# Thr-Val-Leu

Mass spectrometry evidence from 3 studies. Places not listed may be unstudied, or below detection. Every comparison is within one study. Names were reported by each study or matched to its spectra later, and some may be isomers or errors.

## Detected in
intestinal lumen (Homo sapiens)  1 study
stool (Homo sapiens)  1 study
cecal contents (Mus musculus)  1 study
cecal contents (Mus musculus with Eggerthella lenta)  1 study
large intestine contents (Mus musculus)  1 study
large intestine contents (Mus musculus with Eggerthella lenta)  1 study
small intestine contents (Mus musculus)  1 study
small intestine contents (Mus musculus with Eggerthella lenta)  1 study
hepatopancreas (Palaemon serratus)  1 study